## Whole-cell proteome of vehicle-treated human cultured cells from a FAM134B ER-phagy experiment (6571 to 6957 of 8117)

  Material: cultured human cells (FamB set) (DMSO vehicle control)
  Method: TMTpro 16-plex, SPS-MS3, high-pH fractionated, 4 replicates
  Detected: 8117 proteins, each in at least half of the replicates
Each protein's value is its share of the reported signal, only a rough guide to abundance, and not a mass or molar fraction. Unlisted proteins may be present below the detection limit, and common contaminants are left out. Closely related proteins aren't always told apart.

| symbol | protein | amount (ppm) |
| --- | --- | --- |
| POMGNT1 | Protein O-linked-mannose beta-1,2-N-acetylglucosaminyltransferase 1 | 14 |
| NPEPL1 | Probable aminopeptidase NPEPL1 | 14 |
| POP7 | Ribonuclease P protein subunit p20 | 14 |
| TNFAIP1 | BTB/POZ domain-containing adapter for CUL3-mediated RhoA degradation protein 2 | 14 |
| CAMKK2 | Calcium/calmodulin-dependent protein kinase kinase 2 | 14 |
| MTMR3 | Phosphatidylinositol-3,5-bisphosphate 3-phosphatase MTMR3 | 14 |
| WDSUB1 | WD repeat, SAM and U-box domain-containing protein 1 | 14 |
| CLSTN3 | Calsyntenin-3 | 14 |
| MED26 | Mediator of RNA polymerase II transcription subunit 26 | 14 |
| NEU1 | Sialidase-1 | 14 |
| JARID2 | Protein Jumonji | 14 |
| NR0B1 | Nuclear receptor subfamily 0 group B member 1 | 14 |
| SP6 | Transcription factor Sp6 | 14 |
| NAV1 | Neuron navigator 1 | 14 |
| METTL9 | Protein-L-histidine N-pros-methyltransferase | 14 |
| TMEM101 | Transmembrane protein 101 | 14 |
| CCM2 | Cerebral cavernous malformations 2 protein | 14 |
| BRPF3 | Bromodomain and PHD finger-containing protein 3 | 14 |
| ZKSCAN8 | Zinc finger protein with KRAB and SCAN domains 8 | 14 |
| TRIM68 | E3 ubiquitin-protein ligase TRIM68 | 14 |
| UBXN6 | UBX domain-containing protein 6 | 14 |
| RXYLT1 | Ribitol-5-phosphate xylosyltransferase 1 | 14 |
| SLC38A7 | Sodium-coupled neutral amino acid transporter 7 | 14 |
| DCUN1D3 | DCN1-like protein 3 | 14 |
| ATG4C | Cysteine protease ATG4C | 14 |
| GEMIN8 | Gem-associated protein 8 | 14 |
| WRAP73 | WD repeat-containing protein WRAP73 | 14 |
| BMP1 | Bone morphogenetic protein 1 | 14 |
| BOD1 | Biorientation of chromosomes in cell division protein 1 | 14 |
| SLCO4A1 | Solute carrier organic anion transporter family member 4A1 | 14 |
| COX11 | Cytochrome c oxidase assembly protein COX11, mitochondrial | 14 |
| CEP85 | Centrosomal protein of 85 kDa | 14 |
| WWOX | WW domain-containing oxidoreductase | 14 |
| HERPUD1 | Homocysteine-responsive endoplasmic reticulum-resident ubiquitin-like domain member 1 protein | 14 |
| H2BC1 | Histone H2B type 1-A | 14 |
| NBR1 | Next to BRCA1 gene 1 protein | 14 |
| ARHGEF6 | Rho guanine nucleotide exchange factor 6 | 14 |
| PTP4A2 | Protein tyrosine phosphatase type IVA 2 | 14 |
| HPS3 | BLOC-2 complex member HPS3 | 14 |
| YAE1 | Protein YAE1 homolog | 14 |
| YBEY | Endoribonuclease YbeY | 14 |
| TYW3 | tRNA wybutosine-synthesizing protein 3 homolog | 14 |
| LMO4 | LIM domain transcription factor LMO4 | 14 |
| ITGA1 | Integrin alpha-1 | 14 |
| NR2C1 | Nuclear receptor subfamily 2 group C member 1 | 14 |
| LIN37 | Protein lin-37 homolog | 14 |
| FAM185A | Protein FAM185A | 14 |
| BTD | Biotinidase | 14 |
| OGFOD3 | 2-oxoglutarate and iron-dependent oxygenase domain-containing protein 3 | 14 |
| NQO2 | Ribosyldihydronicotinamide dehydrogenase [quinone] | 14 |
| MTFR2 | Mitochondrial fission regulator 2 | 14 |
| ZNF420 | Zinc finger protein 420 | 14 |
| MAPK9 | Mitogen-activated protein kinase 9 | 14 |
| CACNA1C | Voltage-dependent L-type calcium channel subunit alpha-1C | 14 |
| TLE5 | TLE family member 5 | 14 |
| BLTP3B | Bridge-like lipid transfer protein family member 3B | 14 |
| ARHGEF28 | Rho guanine nucleotide exchange factor 28 | 14 |
| SRF | Serum response factor | 14 |
| SELENOH | Selenoprotein H | 14 |
| ANAPC10 | Anaphase-promoting complex subunit 10 | 14 |
| LRRC15 | Leucine-rich repeat-containing protein 15 | 14 |
| PNPLA2 | Patatin-like phospholipase domain-containing protein 2 | 14 |
| CAPN15 | Calpain-15 | 14 |
| ROMO1 | Reactive oxygen species modulator 1 | 14 |
| RAB30 | Ras-related protein Rab-30 | 14 |
| MPDU1 | Mannose-P-dolichol utilization defect 1 protein | 14 |
| PTRH1 | Peptidyl-tRNA hydrolase | 14 |
| GPRC5C | G-protein coupled receptor family C group 5 member C | 14 |
| EPPK1 | Epiplakin | 14 |
| TPPP | Tubulin polymerization-promoting protein | 14 |
| MSRB2 | Methionine-R-sulfoxide reductase B2, mitochondrial | 14 |
| MZT1 | Mitotic-spindle organizing protein 1 | 14 |
| CLSTN1 | Calsyntenin-1 | 14 |
| TRAF5 | TNF receptor-associated factor 5 | 14 |
| B4GALNT1 | Beta-1,4 N-acetylgalactosaminyltransferase 1 | 14 |
| HPS4 | BLOC-3 complex member HPS4 | 14 |
| CD70 | CD70 antigen | 14 |
| NTN1 | Netrin-1 | 14 |
| GLUD2 | Glutamate dehydrogenase 2, mitochondrial | 14 |
| MAGED4 | Melanoma-associated antigen D4 | 14 |
| FAM234A | Protein FAM234A | 13 |
| SGO1 | Shugoshin 1 | 13 |
| SLC31A1 | High affinity copper uptake protein 1 | 13 |
| TIMM29 | Mitochondrial import inner membrane translocase subunit Tim29 | 13 |
| TEPSIN | AP-4 complex accessory subunit Tepsin | 13 |
| KLHDC3 | Kelch domain-containing protein 3 | 13 |
| CYRIA | CYFIP-related Rac1 interactor A | 13 |
| SIRT7 | NAD-dependent protein deacetylase sirtuin-7 | 13 |
| IL7R | Interleukin-7 receptor subunit alpha | 13 |
| TMEM94 | Transmembrane protein 94 | 13 |
| ZNF711 | Zinc finger protein 711 | 13 |
| ADGRL2 | Adhesion G protein-coupled receptor L2 | 13 |
| AGTPBP1 | Cytosolic carboxypeptidase 1 | 13 |
| LRP4 | Low-density lipoprotein receptor-related protein 4 | 13 |
| NDUFA3 | NADH dehydrogenase [ubiquinone] 1 alpha subcomplex subunit 3 | 13 |
| CDC37L1 | Hsp90 co-chaperone Cdc37-like 1 | 13 |
| STBD1 | Starch-binding domain-containing protein 1 | 13 |
| CDS2 | Phosphatidate cytidylyltransferase 2 | 13 |
| SEC22A | Vesicle-trafficking protein SEC22a | 13 |
| HNRNPA1L2 | Heterogeneous nuclear ribonucleoprotein A1-like 2 | 13 |
| DEF8 | Differentially expressed in FDCP 8 homolog | 13 |
| ZBTB41 | Zinc finger and BTB domain-containing protein 41 | 13 |
| GID4 | Glucose-induced degradation protein 4 homolog | 13 |
| RBKS | Ribokinase | 13 |
| SNCB | Beta-synuclein | 13 |
| MRPL23 | Large ribosomal subunit protein uL23m | 13 |
| PTDSS1 | Phosphatidylserine synthase 1 | 13 |
| C1orf122 | Uncharacterized protein C1orf122 | 13 |
| IFT20 | Intraflagellar transport protein 20 homolog | 13 |
| SLC23A2 | Solute carrier family 23 member 2 | 13 |
| ZNF277 | Zinc finger protein 277 | 13 |
| YOD1 | Ubiquitin thioesterase OTU1 | 13 |
| MPHOSPH9 | M-phase phosphoprotein 9 | 13 |
| FIGNL1 | Fidgetin-like protein 1 | 13 |
| PIAS2 | E3 SUMO-protein ligase PIAS2 | 13 |
| GALT | Galactose-1-phosphate uridylyltransferase | 13 |
| ZNF16 | Zinc finger protein 16 | 13 |
| MAP4K3 | Mitogen-activated protein kinase kinase kinase kinase 3 | 13 |
| SRR | Serine racemase | 13 |
| MYADM | Myeloid-associated differentiation marker | 13 |
| RCHY1 | RING finger and CHY zinc finger domain-containing protein 1 | 13 |
| ZCCHC2 | Zinc finger CCHC domain-containing protein 2 | 13 |
| CDIPT | CDP-diacylglycerol--inositol 3-phosphatidyltransferase | 13 |
| SEC61A2 | Protein transport protein Sec61 subunit alpha isoform 2 | 13 |
| ZFP1 | Zinc finger protein 1 homolog | 13 |
| COPZ2 | Coatomer subunit zeta-2 | 13 |
| BCL2L2 | Bcl-2-like protein 2 | 13 |
| DOHH | Deoxyhypusine hydroxylase | 13 |
| RASSF7 | Ras association domain-containing protein 7 | 13 |
| ILDR2 | Immunoglobulin-like domain-containing receptor 2 | 13 |
| HMGXB4 | HMG domain-containing protein 4 | 13 |
| GLUL | Glutamine synthetase | 13 |
| LRP10 | Low-density lipoprotein receptor-related protein 10 | 13 |
| SEPTIN4 | Septin-4 | 13 |
| YIPF1 | Protein YIPF1 | 13 |
| PIP4P2 | Type 2 phosphatidylinositol 4,5-bisphosphate 4-phosphatase | 13 |
| CD99L2 | CD99 antigen-like protein 2 | 13 |
| SRGAP1 | SLIT-ROBO Rho GTPase-activating protein 1 | 13 |
| BMP5 | Bone morphogenetic protein 5 | 13 |
| DNAJA4 | DnaJ homolog subfamily A member 4 | 13 |
| MGLL | Monoglyceride lipase | 13 |
| PI4K2B | Phosphatidylinositol 4-kinase type 2-beta | 13 |
| MAP3K1 | Mitogen-activated protein kinase kinase kinase 1 | 13 |
| ZRSR2 | U2 small nuclear ribonucleoprotein auxiliary factor 35 kDa subunit-related protein 2 | 13 |
| RBMS3 | RNA-binding motif, single-stranded-interacting protein 3 | 13 |
| ELP5 | Elongator complex protein 5 | 13 |
| SLC25A16 | Solute carrier family 25 member 16 | 13 |
| MANBA | Beta-mannosidase | 13 |
| LDHC | L-lactate dehydrogenase C chain | 13 |
| ZNHIT1 | Zinc finger HIT domain-containing protein 1 | 13 |
| BTBD3 | BTB/POZ domain-containing protein 3 | 13 |
| FGF1 | Fibroblast growth factor 1 | 13 |
| NECTIN1 | Nectin-1 | 13 |
| NDUFV3 | NADH dehydrogenase [ubiquinone] flavoprotein 3, mitochondrial | 13 |
| SEMA4D | Semaphorin-4D | 13 |
| SIKE1 | Suppressor of IKBKE 1 | 13 |
| TPCN1 | Two pore channel protein 1 | 13 |
| RFT1 | Man(5)GlcNAc(2)-PP-dolichol translocation protein RFT1 | 13 |
| ZBTB24 | Zinc finger and BTB domain-containing protein 24 | 13 |
| LTBP4 | Latent-transforming growth factor beta-binding protein 4 | 13 |
| COBL | Protein cordon-bleu | 13 |
| TTL | Tubulin--tyrosine ligase | 13 |
| TBKBP1 | TANK-binding kinase 1-binding protein 1 | 13 |
| CHAC2 | Glutathione-specific gamma-glutamylcyclotransferase 2 | 13 |
| TNK2 | Activated CDC42 kinase 1 | 13 |
| DNASE2 | Deoxyribonuclease-2-alpha | 13 |
| RNF10 | E3 ubiquitin-protein ligase RNF10 | 13 |
| PSTPIP2 | Proline-serine-threonine phosphatase-interacting protein 2 | 13 |
| CDC42BPG | Serine/threonine-protein kinase MRCK gamma | 13 |
| MMADHC | Cobalamin trafficking protein CblD | 13 |
| NARF | Nuclear prelamin A recognition factor | 12 |
| NDUFA11 | NADH dehydrogenase [ubiquinone] 1 alpha subcomplex subunit 11 | 12 |
| RFX3 | Transcription factor RFX3 | 12 |
| TMEM242 | Transmembrane protein 242 | 12 |
| RFWD3 | E3 ubiquitin-protein ligase RFWD3 | 12 |
| PDSS1 | All trans-polyprenyl-diphosphate synthase PDSS1 | 12 |
| CENPM | Centromere protein M | 12 |
| ADAMTS12 | A disintegrin and metalloproteinase with thrombospondin motifs 12 | 12 |
| MARVELD1 | MARVEL domain-containing protein 1 | 12 |
| ATG13 | Autophagy-related protein 13 | 12 |
| BBS7 | BBSome complex member BBS7 | 12 |
| SHROOM1 | Protein Shroom1 | 12 |
| TIMM10B | Mitochondrial import inner membrane translocase subunit Tim10 B | 12 |
| MCTS2 | Malignant T-cell-amplified sequence 2 | 12 |
| CGREF1 | Cell growth regulator with EF hand domain protein 1 | 12 |
| PPP2CA | Serine/threonine-protein phosphatase 2A catalytic subunit alpha isoform | 12 |
| DENND2B | DENN domain-containing protein 2B | 12 |
| FAM8A1 | Protein FAM8A1 | 12 |
| GABPB2 | GA-binding protein subunit beta-2 | 12 |
| PLAU | Urokinase-type plasminogen activator | 12 |
| RALGAPA1 | Ral GTPase-activating protein subunit alpha-1 | 12 |
| TOR3A | Torsin-3A | 12 |
| C2CD3 | C2 domain-containing protein 3 | 12 |
| ATXN1 | Ataxin-1 | 12 |
| IL6ST | Interleukin-6 receptor subunit beta | 12 |
| SUGCT | Succinyl-CoA:glutarate CoA-transferase | 12 |
| NOPCHAP1 | NOP protein chaperone 1 | 12 |
| NCOA7 | Nuclear receptor coactivator 7 | 12 |
| PCBP3 | Poly(rC)-binding protein 3 | 12 |
| KIAA1191 | Putative monooxygenase p33MONOX | 12 |
| STRADA | STE20-related kinase adapter protein alpha | 12 |
| EXT1 | Exostosin-1 | 12 |
| CCNQ | Cyclin-Q | 12 |
| ZNF629 | Zinc finger protein 629 | 12 |
| COMTD1 | Catechol O-methyltransferase domain-containing protein 1 | 12 |
| RABGAP1L | Rab GTPase-activating protein 1-like | 12 |
| PRR3 | Proline-rich protein 3 | 12 |
| CERS5 | Ceramide synthase 5 | 12 |
| KCTD12 | BTB/POZ domain-containing protein KCTD12 | 12 |
| E4F1 | Transcription factor E4F1 | 12 |
| SNX14 | Sorting nexin-14 | 12 |
| FOSL1 | Fos-related antigen 1 | 12 |
| CMTM6 | CKLF-like MARVEL transmembrane domain-containing protein 6 | 12 |
| CASTOR2 | Cytosolic arginine sensor for mTORC1 subunit 2 | 12 |
| MSLN | Mesothelin | 12 |
| SPIN4 | Spindlin-4 | 12 |
| ZNF771 | Zinc finger protein 771 | 12 |
| CTDSP1 | Carboxy-terminal domain RNA polymerase II polypeptide A small phosphatase 1 | 12 |
| NFATC1 | Nuclear factor of activated T-cells, cytoplasmic 1 | 12 |
| LARP1B | La-related protein 1B | 12 |
| AKT3 | RAC-gamma serine/threonine-protein kinase | 12 |
| ARID3A | AT-rich interactive domain-containing protein 3A | 12 |
| KIF16B | Kinesin-like protein KIF16B | 12 |
| TAF1A | TATA box-binding protein-associated factor RNA polymerase I subunit A | 12 |
| STX11 | Syntaxin-11 | 12 |
| MED30 | Mediator of RNA polymerase II transcription subunit 30 | 12 |
| NDUFB1 | NADH dehydrogenase [ubiquinone] 1 beta subcomplex subunit 1 | 12 |
| RABIF | Guanine nucleotide exchange factor MSS4 | 12 |
| B4GALT3 | Beta-1,4-galactosyltransferase 3 | 12 |
| TECPR1 | Tectonin beta-propeller repeat-containing protein 1 | 12 |
| PPP1R16A | Protein phosphatase 1 regulatory subunit 16A | 12 |
| CEP120 | Centrosomal protein of 120 kDa | 12 |
| PPP1R37 | Protein phosphatase 1 regulatory subunit 37 | 12 |
| FBXL19 | F-box/LRR-repeat protein 19 | 12 |
| UBN2 | Ubinuclein-2 | 12 |
| GAS6 | Growth arrest-specific protein 6 | 12 |
| IFIH1 | Interferon-induced helicase C domain-containing protein 1 | 12 |
| DHX32 | Putative pre-mRNA-splicing factor ATP-dependent RNA helicase DHX32 | 12 |
| PABPC4L | Polyadenylate-binding protein 4-like | 12 |
| BNIP3 | BCL2/adenovirus E1B 19 kDa protein-interacting protein 3 | 12 |
| AASDH | Beta-alanine-activating enzyme | 12 |
| SLX4IP | Protein SLX4IP | 12 |
| TMEM185B | Transmembrane protein 185B | 12 |
| RAB11FIP2 | Rab11 family-interacting protein 2 | 12 |
| CHST12 | Carbohydrate sulfotransferase 12 | 12 |
| SLC12A5 | Solute carrier family 12 member 5 | 12 |
| SRXN1 | Sulfiredoxin-1 | 12 |
| SLCO2A1 | Solute carrier organic anion transporter family member 2A1 | 12 |
| CEP170B | Centrosomal protein of 170 kDa protein B | 12 |
| ING4 | Inhibitor of growth protein 4 | 12 |
| EID2 | EP300-interacting inhibitor of differentiation 2 | 12 |
| HCFC2 | Host cell factor 2 | 12 |
| DCAF15 | DDB1- and CUL4-associated factor 15 | 12 |
| IQCJ-SCHIP1 | IQCJ-SCHIP1 readthrough transcript protein | 12 |
| FCSK | L-fucose kinase | 12 |
| CEP68 | Centrosomal protein of 68 kDa | 12 |
| ALG10 | Dol-P-Glc:Glc(2)Man(9)GlcNAc(2)-PP-Dol alpha-1,2-glucosyltransferase | 12 |
| RBM47 | RNA-binding protein 47 | 12 |
| CNOT8 | CCR4-NOT transcription complex subunit 8 | 12 |
| TPRN | Taperin | 12 |
| RAB37 | Ras-related protein Rab-37 | 12 |
| MCFD2 | Multiple coagulation factor deficiency protein 2 | 12 |
| UBE2L6 | Ubiquitin/ISG15-conjugating enzyme E2 L6 | 12 |
| PHACTR2 | Phosphatase and actin regulator 2 | 12 |
| SLC35A1 | CMP-sialic acid transporter | 12 |
| ZFAND5 | AN1-type zinc finger protein 5 | 12 |
| MSMO1 | Methylsterol monooxygenase 1 | 12 |
| MMP15 | Matrix metalloproteinase-15 | 12 |
| TNFRSF1A | Tumor necrosis factor receptor superfamily member 1A | 12 |
| PPFIBP2 | Liprin-beta-2 | 12 |
| ZBTB2 | Zinc finger and BTB domain-containing protein 2 | 12 |
| HLCS | Biotin--protein ligase | 12 |
| JMY | Junction-mediating and -regulatory protein | 12 |
| JRK | Jerky protein homolog | 12 |
| CCDC8 | Coiled-coil domain-containing protein 8 | 12 |
| ENC1 | Ectoderm-neural cortex protein 1 | 11 |
| SYNGR2 | Synaptogyrin-2 | 11 |
| CEP112 | Centrosomal protein of 112 kDa | 11 |
| TMCO6 | Transmembrane and coiled-coil domain-containing protein 6 | 11 |
| ALDH1L1 | Cytosolic 10-formyltetrahydrofolate dehydrogenase | 11 |
| SDR39U1 | Epimerase family protein SDR39U1 | 11 |
| FANCB | Fanconi anemia group B protein | 11 |
| CAB39L | Calcium-binding protein 39-like | 11 |
| MCF2L | Guanine nucleotide exchange factor DBS | 11 |
| GOLPH3L | Golgi phosphoprotein 3-like | 11 |
| POLR2F | DNA-directed RNA polymerases I, II, and III subunit RPABC2 | 11 |
| ACBD7 | Acyl-CoA-binding domain-containing protein 7 | 11 |
| FGD1 | FYVE, RhoGEF and PH domain-containing protein 1 | 11 |
| MED11 | Mediator of RNA polymerase II transcription subunit 11 | 11 |
| CLTCL1 | Clathrin heavy chain 2 | 11 |
| VPS26C | Vacuolar protein sorting-associated protein 26C | 11 |
| HAUS8 | HAUS augmin-like complex subunit 8 | 11 |
| TSSC4 | U5 small nuclear ribonucleoprotein TSSC4 | 11 |
| RCE1 | CAAX prenyl protease 2 | 11 |
| RETREG2 | Reticulophagy regulator 2 | 11 |
| ZFHX4 | Zinc finger homeobox protein 4 | 11 |
| GPR89B | Golgi pH regulator B | 11 |
| PXMP2 | Peroxisomal membrane protein 2 | 11 |
| ECM1 | Extracellular matrix protein 1 | 11 |
| SLC39A11 | Zinc transporter ZIP11 | 11 |
| TANK | TRAF family member-associated NF-kappa-B activator | 11 |
| XYLB | Xylulose kinase | 11 |
| TRMT10A | tRNA methyltransferase 10 homolog A | 11 |
| ASB3 | Ankyrin repeat and SOCS box protein 3 | 11 |
| SEL1L3 | Protein sel-1 homolog 3 | 11 |
| LRRC8D | Volume-regulated anion channel subunit LRRC8D | 11 |
| PPFIA3 | Liprin-alpha-3 | 11 |
| TIGD1 | Tigger transposable element-derived protein 1 | 11 |
| LMBRD1 | Lysosomal cobalamin transport escort protein LMBD1 | 11 |
| TOPORS | E3 ubiquitin-protein ligase Topors | 11 |
| ETFRF1 | Electron transfer flavoprotein regulatory factor 1 | 11 |
| UGGT2 | UDP-glucose:glycoprotein glucosyltransferase 2 | 11 |
| NXT2 | NTF2-related export protein 2 | 11 |
| SERINC1 | Serine incorporator 1 | 11 |
| RARA | Retinoic acid receptor alpha | 11 |
| CT45A10 | Cancer/testis antigen family 45 member A10 | 11 |
| ADAT3 | Probable inactive tRNA-specific adenosine deaminase-like protein 3 | 11 |
| BCAS4 | Breast carcinoma-amplified sequence 4 | 11 |
| DUSP9 | Dual specificity protein phosphatase 9 | 11 |
| TADA2B | Transcriptional adapter 2-beta | 11 |
| H2AC7 | Histone H2A type 1-D | 11 |
| MPND | MPN domain-containing protein | 11 |
| LZTR1 | Leucine-zipper-like transcriptional regulator 1 | 11 |
| CCP110 | Centriolar coiled-coil protein of 110 kDa | 11 |
| SLC25A14 | Brain mitochondrial carrier protein 1 | 11 |
| CDKN1B | Cyclin-dependent kinase inhibitor 1B | 11 |
| IFT52 | Intraflagellar transport protein 52 homolog | 11 |
| DEPDC1B | DEP domain-containing protein 1B | 11 |
| MARF1 | Meiosis regulator and mRNA stability factor 1 | 11 |
| MARK1 | Serine/threonine-protein kinase MARK1 | 11 |
| RAF1 | RAF proto-oncogene serine/threonine-protein kinase | 11 |
| ARL6IP6 | ADP-ribosylation factor-like protein 6-interacting protein 6 | 11 |
| UBXN2A | UBX domain-containing protein 2A | 11 |
| RBAK | RB-associated KRAB zinc finger protein | 11 |
| CCHCR1 | Coiled-coil alpha-helical rod protein 1 | 11 |
| MYO5B | Unconventional myosin-Vb | 11 |
| CASP8AP2 | CASP8-associated protein 2 | 11 |
| YIF1B | Protein YIF1B | 11 |
| DALRD3 | DALR anticodon-binding domain-containing protein 3 | 11 |
| FGF2 | Fibroblast growth factor 2 | 11 |
| FAT4 | Protocadherin Fat 4 | 11 |
| ANKRD46 | Ankyrin repeat domain-containing protein 46 | 11 |
| LCOR | Ligand-dependent corepressor | 11 |
| LATS2 | Serine/threonine-protein kinase LATS2 | 11 |
| ADAT1 | tRNA-specific adenosine deaminase 1 | 11 |
| SAGE1 | Sarcoma antigen 1 | 11 |
| ACTRT1 | Actin-related protein T1 | 11 |
| PLEKHA2 | Pleckstrin homology domain-containing family A member 2 | 11 |
| SLC25A46 | Mitochondrial outer membrane protein SLC25A46 | 11 |
| TRAIP | E3 ubiquitin-protein ligase TRAIP | 11 |
| MRPL42 | Large ribosomal subunit protein mL42 | 11 |
| MSL2 | E3 ubiquitin-protein ligase MSL2 | 11 |
| PIGQ | Phosphatidylinositol N-acetylglucosaminyltransferase subunit Q | 11 |
| ZNF236 | Zinc finger protein 236 | 11 |
| HABP4 | Intracellular hyaluronan-binding protein 4 | 11 |
| MLXIP | MLX-interacting protein | 11 |
| ZNF668 | Zinc finger protein 668 | 11 |
| VASN | Vasorin | 11 |
| QSOX1 | Sulfhydryl oxidase 1 | 11 |
| TATDN3 | Deoxyribonuclease TATDN3 | 11 |
| NRP1 | Neuropilin-1 | 11 |
| S100PBP | S100P-binding protein | 11 |
| SLC7A6 | Y+L amino acid transporter 2 | 11 |
| ZCCHC4 | rRNA N(6)-adenosine-methyltransferase ZCCHC4 | 11 |
| PRELID1 | PRELI domain-containing protein 1, mitochondrial | 11 |
| UBE2B | Ubiquitin-conjugating enzyme E2 B | 11 |
| PLEKHA7 | Pleckstrin homology domain-containing family A member 7 | 11 |
| FPGT | Fucose-1-phosphate guanylyltransferase | 11 |
| OTULINL | Inactive ubiquitin thioesterase OTULINL | 11 |
| PRKACB | cAMP-dependent protein kinase catalytic subunit beta | 11 |
| RIMS4 | Regulating synaptic membrane exocytosis protein 4 | 11 |
| MBNL2 | Muscleblind-like protein 2 | 11 |
| DPY30 | Protein dpy-30 homolog | 11 |
| DSE | Dermatan-sulfate epimerase | 10 |
| LRRN1 | Leucine-rich repeat neuronal protein 1 | 10 |
| SYTL3 | Synaptotagmin-like protein 3 | 10 |
| ENTPD5 | Nucleoside diphosphate phosphatase ENTPD5 | 10 |
| LRATD2 | Protein LRATD2 | 10 |
| MT-ND5 | NADH-ubiquinone oxidoreductase chain 5 | 10 |
| FEM1B | Protein fem-1 homolog B | 10 |
| TSKU | Tsukushi | 10 |
| NOL4L | Nucleolar protein 4-like | 10 |
| ZDHHC4 | Palmitoyltransferase ZDHHC4 | 10 |
| SUMF1 | Formylglycine-generating enzyme | 10 |
| MAPKAP1 | Target of rapamycin complex 2 subunit MAPKAP1 | 10 |
| CCDC149 | Coiled-coil domain-containing protein 149 | 10 |
| ATPSCKMT | ATP synthase subunit C lysine N-methyltransferase | 10 |